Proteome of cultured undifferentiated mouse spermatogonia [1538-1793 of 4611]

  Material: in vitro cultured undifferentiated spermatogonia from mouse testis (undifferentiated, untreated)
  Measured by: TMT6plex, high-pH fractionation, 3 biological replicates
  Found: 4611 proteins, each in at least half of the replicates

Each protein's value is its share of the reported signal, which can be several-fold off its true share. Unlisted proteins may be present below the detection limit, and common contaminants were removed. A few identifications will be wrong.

| gene name | description | abundance (%) |
| --- | --- | --- |
| Ptgr1 | Prostaglandin reductase 1 | 0.017 |
| Rpl22l1 | Ribosomal protein eL22-like 1 | 0.017 |
| Wdr36 | WD repeat domain 36 | 0.017 |
| Fubp3 | Far upstream element (FUSE) binding protein 3 | 0.017 |
| Ubxn1 | UBX domain-containing protein 1 | 0.017 |
| Ctdp1 | RNA polymerase II subunit A C-terminal domain phosphatase | 0.017 |
| Srbd1 | S1 RNA-binding domain-containing protein 1 | 0.017 |
| Pnkp | Bifunctional polynucleotide phosphatase/kinase | 0.017 |
| Ppp1r10 | Serine/threonine-protein phosphatase 1 regulatory subunit 10 | 0.017 |
| Mtdh | Protein LYRIC | 0.017 |
| Uqcrq | Cytochrome b-c1 complex subunit 8 | 0.017 |
| Bnc1 | Zinc finger protein basonuclin-1 | 0.017 |
| Cstf2 | Cleavage stimulation factor subunit 2 | 0.017 |
| Luc7l | Putative RNA-binding protein Luc7-like 1 | 0.017 |
| Urb1 | Nucleolar pre-ribosomal-associated protein 1 | 0.017 |
| Ndufs7 | NADH dehydrogenase [ubiquinone] iron-sulfur protein 7, mitochondrial | 0.017 |
| Ppp1r12a | Protein phosphatase 1 regulatory subunit 12A | 0.017 |
| H1-6 | Histone H1t | 0.017 |
| Tmem87a | Transmembrane protein 87A | 0.017 |
| Trmt1l | tRNA (guanine(27)-N(2))-dimethyltransferase | 0.017 |
| Tfip11 | Tuftelin-interacting protein 11 | 0.017 |
| Phf23 | PHD finger protein 23 | 0.017 |
| Dock9 | Dedicator of cytokinesis protein 9 | 0.017 |
| Znf207 | BUB3-interacting and GLEBS motif-containing protein ZNF207 | 0.017 |
| Lancl1 | Glutathione S-transferase LANCL1 | 0.017 |
| Rcor2 | REST corepressor 2 | 0.016 |
| Psmb10 | Proteasome subunit beta type-10 | 0.016 |
| M6pr | Cation-dependent mannose-6-phosphate receptor | 0.016 |
| Zc3h14 | Zinc finger CCCH domain-containing protein 14 | 0.016 |
| Ncbp3 | Nuclear cap-binding protein subunit 3 | 0.016 |
| Irf2bp1 | Interferon regulatory factor 2-binding protein 1 | 0.016 |
| Mak16 | Protein MAK16 homolog | 0.016 |
| Sar1b | Small COPII coat GTPase SAR1B | 0.016 |
| Pitpnb | Phosphatidylinositol transfer protein beta isoform | 0.016 |
| Rdh11 | Retinol dehydrogenase 11 | 0.016 |
| Cbr3 | Carbonyl reductase [NADPH] 3 | 0.016 |
| Rbm12 | RNA-binding protein 12 | 0.016 |
| Kat7 | Histone acetyltransferase KAT7 | 0.016 |
| Stk24 | Serine/threonine-protein kinase 24 | 0.016 |
| Slc25a1 | Tricarboxylate transport protein, mitochondrial | 0.016 |
| Ndufs3 | NADH dehydrogenase [ubiquinone] iron-sulfur protein 3, mitochondrial | 0.016 |
| Tbl2 | Transducin beta-like protein 2 | 0.016 |
| Pip4k2b | Phosphatidylinositol 5-phosphate 4-kinase type-2 beta | 0.016 |
| Ube2v2 | Ubiquitin-conjugating enzyme E2 variant 2 | 0.016 |
| Ubr7 | Putative E3 ubiquitin-protein ligase UBR7 | 0.016 |
| Ndufa2 | NADH dehydrogenase [ubiquinone] 1 alpha subcomplex subunit 2 | 0.016 |
| Dync1li1 | Cytoplasmic dynein 1 light intermediate chain 1 | 0.016 |
| Mrpl46 | Large ribosomal subunit protein mL46 | 0.016 |
| Pom121 | Nuclear envelope pore membrane protein POM 121 | 0.016 |
| Oplah | 5-oxoprolinase | 0.016 |
| Rbm46 | Probable RNA-binding protein 46 | 0.016 |
| Nt5c2 | Cytosolic purine 5'-nucleotidase | 0.016 |
| Erc1 | ELKS/Rab6-interacting/CAST family member 1 | 0.016 |
| Rpl38 | Large ribosomal subunit protein eL38 | 0.016 |
| Nob1 | RNA-binding protein NOB1 | 0.016 |
| Wdr12 | Ribosome biogenesis protein WDR12 | 0.016 |
| Ndufb10 | NADH dehydrogenase [ubiquinone] 1 beta subcomplex subunit 10 | 0.016 |
| Elac2 | Zinc phosphodiesterase ELAC protein 2 | 0.016 |
| Syne2 | Nesprin-2 | 0.016 |
| Pex14 | Peroxisomal membrane protein PEX14 | 0.016 |
| Grhpr | Glyoxylate reductase/hydroxypyruvate reductase | 0.016 |
| Aldh9a1 | 4-trimethylaminobutyraldehyde dehydrogenase | 0.016 |
| Adrm1 | Proteasomal ubiquitin receptor ADRM1 | 0.016 |
| Atp5mk | ATP synthase F(0) complex subunit k, mitochondrial | 0.016 |
| Lnpep | Leucyl-cystinyl aminopeptidase | 0.016 |
| Smc6 | Structural maintenance of chromosomes protein 6 | 0.016 |
| Brix1 | Ribosome biogenesis protein BRX1 homolog | 0.016 |
| Srm | Spermidine synthase | 0.016 |
| Bin2 | Bridging integrator 2 | 0.016 |
| Itpa | Inosine triphosphate pyrophosphatase | 0.016 |
| Rbbp4 | Histone-binding protein RBBP4 | 0.016 |
| Psph | Phosphoserine phosphatase | 0.016 |
| Eif2b4 | Translation initiation factor eIF2B subunit delta | 0.016 |
| Nmd3 | 60S ribosomal export protein NMD3 | 0.016 |
| C1qbp | Complement component 1 Q subcomponent-binding protein, mitochondrial | 0.016 |
| Etfdh | Electron transfer flavoprotein-ubiquinone oxidoreductase, mitochondrial | 0.016 |
| Tra2a | Transformer-2 protein homolog alpha | 0.016 |
| Crabp2 | Cellular retinoic acid-binding protein 2 | 0.016 |
| Prpsap1 | Phosphoribosyl pyrophosphate synthase-associated protein 1 | 0.016 |
| Snrpe | Small nuclear ribonucleoprotein E | 0.016 |
| Pip4k2a | Phosphatidylinositol 5-phosphate 4-kinase type-2 alpha | 0.016 |
| Rbm6 | RNA binding motif protein 6 | 0.016 |
| Oxa1l | Mitochondrial inner membrane protein OXA1L | 0.016 |
| Scamp3 | Secretory carrier-associated membrane protein 3 | 0.016 |
| Nsd2 | Histone-lysine N-methyltransferase NSD2 | 0.016 |
| Cbr4 | 3-oxoacyl-[acyl-carrier-protein] reductase | 0.016 |
| Kif20a | Kinesin-like protein KIF20A | 0.015 |
| Nup160 | Nuclear pore complex protein Nup160 | 0.015 |
| Mettl16 | RNA N(6)-adenosine-methyltransferase METTL16 | 0.015 |
| Tmsb10/Tmsb4x | Thymosin beta-10 | 0.015 |
| Mark2 | Serine/threonine-protein kinase MARK2 | 0.015 |
| Fam3c | Protein FAM3C | 0.015 |
| Arpc2 | Actin-related protein 2/3 complex subunit 2 | 0.015 |
| Arih1 | E3 ubiquitin-protein ligase ARIH1 | 0.015 |
| Usp24 | Ubiquitin carboxyl-terminal hydrolase 24 | 0.015 |
| Ube2m | NEDD8-conjugating enzyme Ubc12 | 0.015 |
| Cdc42bpb | Serine/threonine-protein kinase MRCK beta | 0.015 |
| Ddx24 | ATP-dependent RNA helicase DDX24 | 0.015 |
| Lztfl1 | Leucine zipper transcription factor-like protein 1 | 0.015 |
| Txnrd2 | Thioredoxin reductase 2, mitochondrial | 0.015 |
| Opa1 | Dynamin-like GTPase OPA1, mitochondrial | 0.015 |
| Znf512 | Zinc finger protein 512 | 0.015 |
| Ankhd1 | Ankyrin repeat and KH domain containing 1 | 0.015 |
| Cttn | Src substrate cortactin | 0.015 |
| Tsc22d3 | TSC22 domain family protein 3 | 0.015 |
| Trim24 | Transcription intermediary factor 1-alpha | 0.015 |
| H1f10 | H1 histone family, member X | 0.015 |
| Smndc1 | Survival of motor neuron-related-splicing factor 30 | 0.015 |
| Tipin | TIMELESS-interacting protein | 0.015 |
| Copz1 | Coatomer subunit zeta-1 | 0.015 |
| Sod2 | Superoxide dismutase [Mn], mitochondrial | 0.015 |
| Nudcd3 | NudC domain-containing protein 3 | 0.015 |
| Mri1 | Methylthioribose-1-phosphate isomerase | 0.015 |
| Strn | Striatin | 0.015 |
| Smad2 | Mothers against decapentaplegic homolog 2 | 0.015 |
| Gga2 | ADP-ribosylation factor-binding protein GGA2 | 0.015 |
| Tex9 | Testis-expressed protein 9 | 0.015 |
| Tln2 | Talin-2 | 0.015 |
| Selenoh | Selenoprotein H | 0.015 |
| Chd8 | Chromodomain-helicase-DNA-binding protein 8 | 0.015 |
| Mrrf | Ribosome-recycling factor, mitochondrial | 0.015 |
| Slc27a4 | Long-chain fatty acid transport protein 4 | 0.015 |
| Morf4l2 | Mortality factor 4-like protein 2 | 0.015 |
| Bag1 | BAG family molecular chaperone regulator 1 | 0.015 |
| Tbcc | Tubulin-specific chaperone C | 0.015 |
| Erp44 | Endoplasmic reticulum resident protein 44 | 0.015 |
| Nup88 | Nuclear pore complex protein Nup88 | 0.015 |
| Smg7 | Nonsense-mediated mRNA decay factor SMG7 | 0.015 |
| Ep400 | E1A-binding protein p400 | 0.015 |
| Usp4 | Ubiquitin carboxyl-terminal hydrolase 4 | 0.015 |
| Stoml2 | Stomatin-like protein 2, mitochondrial | 0.015 |
| Hgs | Hepatocyte growth factor-regulated tyrosine kinase substrate | 0.015 |
| Slirp | SRA stem-loop-interacting RNA-binding protein, mitochondrial | 0.015 |
| Twf2 | Twinfilin-2 | 0.015 |
| Scfd1 | Sec1 family domain-containing protein 1 | 0.015 |
| Ythdc1 | YTH domain-containing protein 1 | 0.015 |
| Fhl3 | Four and a half LIM domains protein 3 | 0.015 |
| Apip | Methylthioribulose-1-phosphate dehydratase | 0.015 |
| Tbce | Tubulin-specific chaperone E | 0.015 |
| Grwd1 | Glutamate-rich WD repeat-containing protein 1 | 0.015 |
| Adprs | ADP-ribosylhydrolase ARH3 | 0.015 |
| Dctn1 | Dynactin subunit 1 | 0.015 |
| Pxn | Paxillin | 0.015 |
| Zfr | Zinc finger RNA-binding protein | 0.015 |
| Tnpo3 | Transportin-3 | 0.015 |
| Pak2 | Serine/threonine-protein kinase PAK 2 | 0.015 |
| Wasl | Actin nucleation-promoting factor WASL | 0.015 |
| Golm2 | Protein GOLM2 | 0.015 |
| Qdpr | Dihydropteridine reductase | 0.015 |
| Nedd8 | Ubiquitin-like protein NEDD8 | 0.015 |
| Cep131 | Centrosomal protein of 131 kDa | 0.015 |
| Nop53 | Ribosome biogenesis protein NOP53 | 0.015 |
| Srp9 | Signal recognition particle 9 kDa protein | 0.015 |
| Riox2 | Ribosomal oxygenase 2 | 0.015 |
| Kin | DNA/RNA-binding protein KIN17 | 0.015 |
| Mnd1 | Meiotic nuclear division protein 1 homolog | 0.015 |
| Elp3 | Elongator complex protein 3 | 0.015 |
| Rnf2 | E3 ubiquitin-protein ligase RING2 | 0.015 |
| Psmg2 | Proteasome assembly chaperone 2 | 0.015 |
| Ndufa13 | NADH dehydrogenase [ubiquinone] 1 alpha subcomplex subunit 13 | 0.015 |
| Obsl1 | Obscurin-like protein 1 | 0.014 |
| Htt | Huntingtin | 0.014 |
| Psmb2 | Proteasome subunit beta type-2 | 0.014 |
| Ptk2 | Focal adhesion kinase 1 | 0.014 |
| Uchl3/Uchl4 | Ubiquitin carboxyl-terminal hydrolase isozyme L3 | 0.014 |
| Psmd8 | 26S proteasome non-ATPase regulatory subunit 8 | 0.014 |
| Atxn10 | Ataxin-10 | 0.014 |
| Suv39h2 | Histone-lysine N-methyltransferase SUV39H2 | 0.014 |
| Mrps26 | Small ribosomal subunit protein mS26 | 0.014 |
| Bptf | Bromodomain PHD finger transcription factor | 0.014 |
| Rcn1 | Reticulocalbin-1 | 0.014 |
| Tmem214 | Transmembrane protein 214 | 0.014 |
| Gsn | Gelsolin | 0.014 |
| Rps26 | Small ribosomal subunit protein eS26 | 0.014 |
| Nol9 | Polynucleotide 5'-hydroxyl-kinase NOL9 | 0.014 |
| Cnot9 | CCR4-NOT transcription complex subunit 9 | 0.014 |
| Yars2 | Tyrosine--tRNA ligase, mitochondrial | 0.014 |
| Txndc17 | Thioredoxin domain-containing protein 17 | 0.014 |
| Lamp1 | Lysosome-associated membrane glycoprotein 1 | 0.014 |
| Wdr76 | WD repeat-containing protein 76 | 0.014 |
| Syce1 | Synaptonemal complex central element protein 1 | 0.014 |
| Atp6v1d | V-type proton ATPase subunit D | 0.014 |
| Papss1 | Bifunctional 3'-phosphoadenosine 5'-phosphosulfate synthase 1 | 0.014 |
| Prune1 | Exopolyphosphatase PRUNE1 | 0.014 |
| Mtch2 | Mitochondrial carrier homolog 2 | 0.014 |
| Dhrs7b | Dehydrogenase/reductase SDR family member 7B | 0.014 |
| Lrba | Lipopolysaccharide-responsive and beige-like anchor protein | 0.014 |
| Snf8 | Vacuolar-sorting protein SNF8 | 0.014 |
| Aaas | Aladin | 0.014 |
| Rab3gap1 | Rab3 GTPase-activating protein catalytic subunit | 0.014 |
| Upf2 | Regulator of nonsense transcripts 2 | 0.014 |
| Nup43 | Nucleoporin Nup43 | 0.014 |
| Seh1l | Nucleoporin SEH1 | 0.014 |
| Ccdc127 | Coiled-coil domain-containing protein 127 | 0.014 |
| Nsrp1 | Nuclear speckle splicing regulatory protein 1 | 0.014 |
| Tubgcp3 | Gamma-tubulin complex component 3 | 0.014 |
| Trmt10c | tRNA methyltransferase 10 homolog C | 0.014 |
| Ttc27 | Tetratricopeptide repeat protein 27 | 0.014 |
| Akap8l | A-kinase anchor protein 8-like | 0.014 |
| Npc1 | NPC intracellular cholesterol transporter 1 | 0.014 |
| Cenpc | Centromere protein C | 0.014 |
| Pola1 | DNA polymerase alpha catalytic subunit | 0.014 |
| Ddx52 | Probable ATP-dependent RNA helicase DDX52 | 0.014 |
| Armc8 | Armadillo repeat-containing protein 8 | 0.014 |
| Trim25 | E3 ubiquitin/ISG15 ligase TRIM25 | 0.014 |
| Chaf1a | Chromatin assembly factor 1 subunit A | 0.014 |
| Zmynd8 | Zinc finger, MYND-type containing 8 | 0.014 |
| Zranb2 | Zinc finger Ran-binding domain-containing protein 2 | 0.014 |
| Helb | DNA helicase B | 0.014 |
| Thoc2 | THO complex subunit 2 | 0.014 |
| Arhgap1 | Rho GTPase-activating protein 1 | 0.014 |
| Ctnnb1 | Catenin beta-1 | 0.014 |
| Ap1s1 | AP-1 complex subunit sigma-1A | 0.014 |
| Ythdf2 | YTH domain-containing family protein 2 | 0.014 |
| Naa40 | N-alpha-acetyltransferase 40 | 0.014 |
| Cstf1 | Cleavage stimulation factor subunit 1 | 0.014 |
| Dync1i2 | Cytoplasmic dynein 1 intermediate chain 2 | 0.014 |
| Acad10 | Acyl-CoA dehydrogenase family member 10 | 0.014 |
| Atg16l1 | Autophagy-related protein 16-1 | 0.014 |
| Manf | Mesencephalic astrocyte-derived neurotrophic factor | 0.014 |
| Ptpn12 | Tyrosine-protein phosphatase non-receptor type 12 | 0.014 |
| Pgm3 | Phosphoacetylglucosamine mutase | 0.014 |
| Pdlim7 | PDZ and LIM domain protein 7 | 0.014 |
| Tex14 | Inactive serine/threonine-protein kinase TEX14 | 0.014 |
| Naa10 | N-alpha-acetyltransferase 10 | 0.014 |
| Atp5me | ATP synthase F(0) complex subunit e, mitochondrial | 0.014 |
| Ccdc124 | Coiled-coil domain-containing protein 124 | 0.014 |
| Polr2c | DNA-directed RNA polymerase II subunit RPB3 | 0.014 |
| Srp54 | Signal recognition particle subunit SRP54 | 0.014 |
| Ndufb4 | NADH dehydrogenase [ubiquinone] 1 beta subcomplex subunit 4 | 0.014 |
| Smap1 | Stromal membrane-associated protein 1 | 0.014 |
| Qtrt1 | Queuine tRNA-ribosyltransferase catalytic subunit 1 | 0.014 |
| Cecr2 | Chromatin remodeling regulator CECR2 | 0.014 |
| Tmem209 | Transmembrane protein 209 | 0.014 |
| Casp7 | Caspase-7 | 0.014 |
| Dcakd | Dephospho-CoA kinase domain-containing protein | 0.014 |
| Sec11a | Signal peptidase complex catalytic subunit SEC11A | 0.014 |
| Nup188 | Nucleoporin NUP188 | 0.014 |
| Lasp1 | LIM and SH3 domain protein 1 | 0.014 |
| Smarcb1 | SWI/SNF-related matrix-associated actin-dependent regulator of chromatin subfamily B member 1 | 0.014 |
| Dcaf8 | DDB1- and CUL4-associated factor 8 | 0.014 |
| Ints9 | Integrator complex subunit 9 | 0.013 |
| Pfdn5 | Prefoldin subunit 5 | 0.013 |
| Pitrm1 | Presequence protease, mitochondrial | 0.013 |
| Polr3b | DNA-directed RNA polymerase III subunit RPC2 | 0.013 |
| Cnp | 2',3'-cyclic-nucleotide 3'-phosphodiesterase | 0.013 |
| Skic8 | Superkiller complex protein 8 | 0.013 |
| Sqstm1 | Sequestosome-1 | 0.013 |
| Dcaf7 | DDB1- and CUL4-associated factor 7 | 0.013 |
| M1ap | Meiosis 1 arrest protein | 0.013 |
| Rbm7 | RNA-binding protein 7 | 0.013 |
| Ctsb | Cathepsin B | 0.013 |
| Arfgef1 | Brefeldin A-inhibited guanine nucleotide-exchange protein 1 | 0.013 |
| Ranbp9 | Ran-binding protein 9 | 0.013 |
| Heatr3 | HEAT repeat-containing protein 3 | 0.013 |
| Larp4 | La-related protein 4 | 0.013 |